UIP4 (ULP1-interacting protein 4), Saccharomyces cerevisiae

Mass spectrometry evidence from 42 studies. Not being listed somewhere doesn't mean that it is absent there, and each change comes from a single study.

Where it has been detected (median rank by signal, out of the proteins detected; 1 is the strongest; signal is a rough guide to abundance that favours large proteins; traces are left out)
colonies; #770 of 2500 (1 study)
cultured cells; #1400 of 3500 (27 studies, middle half 980 to 1900)
meiotic cells; #1400 of 2600 (1 study)

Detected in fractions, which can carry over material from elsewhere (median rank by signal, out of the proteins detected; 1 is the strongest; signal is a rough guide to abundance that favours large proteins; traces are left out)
cultured cells, mitochondria; #640 of 2800 (1 study)

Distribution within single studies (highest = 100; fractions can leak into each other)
fractions of cultured cells: ER membranes, Rtn1 immunoisolation 100, carbonate-washed membranes 41, crude membranes 20, whole 13

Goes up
Saccharomyces cerevisiae chemostat cultures at dilution rate 0.2 per hour; nitrogen limitation (C/N 50) vs carbon limitation: 1.3× (n=2)
Saccharomyces cerevisiae cells grown in synthetic complete glucose medium; ups1Δ vs wild type: 2.2× (n=4)
diploid SK1 budding yeast cells; 5 h vs 0 h in sporulation medium: 1.9× (n=3)
diploid SK1 budding yeast cells; 10 h vs 0 h in sporulation medium: 1.6× (n=3)
Saccharomyces cerevisiae BY4741 cells; 2 h glycerol at 37°C vs glucose, wild type: 4.6× (n=4)
haploid Saccharomyces cerevisiae cells grown in SCD medium; prior heat shock vs no heat shock, 1 h glucose starvation: 6.7× (n=4)
haploid Saccharomyces cerevisiae cells grown in SCD medium; prior heat shock vs no heat shock, 20 h glucose starvation: 4.3× (n=4)
haploid Saccharomyces cerevisiae cells grown in SCD medium; prior heat shock vs no heat shock, 1 h glucose starvation with antimycin A: 2.4× (n=4)
haploid Saccharomyces cerevisiae cells grown in SCD medium; prior heat shock vs no heat shock, 20 h glucose starvation with antimycin A: 2.9× (n=4)

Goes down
Saccharomyces cerevisiae P1 strain colonies grown 4 days on GMA medium; psr1 psr2 double deletion vs wild type: 1.7× (n=3)
Saccharomyces cerevisiae anchor-away strain cells; Hsf1 depletion with Msn2/Msn4 deletion vs control strain, at 37 °C for 30 min: 1.8× (n=3)
Saccharomyces cerevisiae cells; 2 h recovery vs YPE growth, wild type: 1.7× (n=3)
Saccharomyces cerevisiae BY4741 yeast cells; spe1 deletion vs wild type, both under 6 h nitrogen starvation: 1.7× (n=4)
Saccharomyces cerevisiae cells grown on synthetic minimal glucose medium for 24 h; PMR1 deletion vs wild type: 1.3× (n=3)
Saccharomyces cerevisiae W303-derived yeast cells; pho81 deletion vs wild type, both under phosphate starvation: 1.9× (n=3)
Saccharomyces cerevisiae W303-derived yeast cells; atg13 pho81 double deletion vs wild type, both under phosphate starvation: 1.9× (n=3)
Saccharomyces cerevisiae W303-derived yeast cells; atg13 deletion vs wild type, both under nitrogen starvation: 2.5× (n=3)
Saccharomyces cerevisiae W303-derived yeast cells; atg13 pho81 double deletion vs wild type, both under nitrogen starvation: 2.3× (n=3)

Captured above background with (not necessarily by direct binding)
streptavidin pull-downs of desthiobiotin-labeled proteins from Saccharomyces cerevisiae cells; DestniID-Odc1 proximity labeling vs empty-vector control: quantified only in DestniID-Odc1 (n=3)

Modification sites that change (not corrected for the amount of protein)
S131 phosphorylation (Q08926): Saccharomyces cerevisiae cells grown in SD medium; 8 days of starvation vs exponential growth, both untreated: quantified only in day 8 untreated (n=3)
S131 phosphorylation (Q08926): Saccharomyces cerevisiae wild-type cells grown in synthetic dextrose complete medium; nitrogen starvation vs exponential growth, wild type: 1.5× higher (n=6)
S140 phosphorylation (Q08926): Saccharomyces cerevisiae cells grown in synthetic dextrose complete medium; rim15 deletion vs wild type, both treated with rapamycin for 1 h: 4.9× lower (n=3)
S140 phosphorylation (Q08926): Saccharomyces cerevisiae cells grown in SD medium; 8 days of starvation vs exponential growth, both untreated: 2× higher (n=3)
S146 phosphorylation (Q08926): Saccharomyces cerevisiae wild-type cells grown in synthetic dextrose complete medium; nitrogen starvation vs exponential growth, wild type: 1.8× higher (n=6)
S185 phosphorylation (Q08926): Saccharomyces cerevisiae cells grown in synthetic dextrose complete medium; rim15 deletion vs wild type, both treated with rapamycin for 1 h: 4.1× lower (n=3)
S185 phosphorylation (Q08926): Saccharomyces cerevisiae cells grown in SD medium; 8 days of starvation vs exponential growth, both untreated: quantified only in day 8 untreated (n=3)
S185 phosphorylation (Q08926): Saccharomyces cerevisiae wild-type cells grown in synthetic dextrose complete medium; nitrogen starvation vs exponential growth, wild type: 1.9× higher (n=6)
S185 phosphorylation (Q08926): Saccharomyces cerevisiae BY4741 cells; starvation vs exponential growth: 6.3× higher (n=2)
S189 phosphorylation (Q08926): Saccharomyces cerevisiae cells grown in synthetic dextrose complete medium; rim15 deletion vs wild type, both treated with rapamycin for 1 h: 4× lower (n=3)
S189 phosphorylation (Q08926): Saccharomyces cerevisiae cells grown in SD medium; 8 days of starvation vs exponential growth, both untreated: quantified only in day 8 untreated (n=3)
S189 phosphorylation (Q08926): Saccharomyces cerevisiae wild-type cells grown in synthetic dextrose complete medium; nitrogen starvation vs exponential growth, wild type: 4.8× higher (n=6)
S205 phosphorylation (Q08926): Saccharomyces cerevisiae cells grown in synthetic dextrose complete medium; rim15 deletion vs wild type, both treated with rapamycin for 1 h: 3.6× lower (n=3)
S205 phosphorylation (Q08926): Saccharomyces cerevisiae wild-type cells grown in synthetic dextrose complete medium; nitrogen starvation vs exponential growth, wild type: 1.7× higher (n=6)
S205 phosphorylation (Q08926): Saccharomyces cerevisiae BY4741 cells; starvation vs exponential growth: 6.8× higher (n=2)
S98 phosphorylation (Q08926): Saccharomyces cerevisiae cells grown in synthetic dextrose complete medium; rapamycin for 1 h vs untreated, in npr1 deletion cells: 1.5× lower (n=3)
S98 phosphorylation (Q08926): Saccharomyces cerevisiae wild-type cells grown in synthetic dextrose complete medium; nitrogen starvation vs exponential growth, wild type: 1.7× higher (n=6)
T127 phosphorylation (Q08926): Saccharomyces cerevisiae cells grown in SD medium; 8 days of starvation vs exponential growth, both untreated: quantified only in day 8 untreated (n=3)
T127 phosphorylation (Q08926): Saccharomyces cerevisiae wild-type cells grown in synthetic dextrose complete medium; nitrogen starvation vs exponential growth, wild type: 1.9× higher (n=6)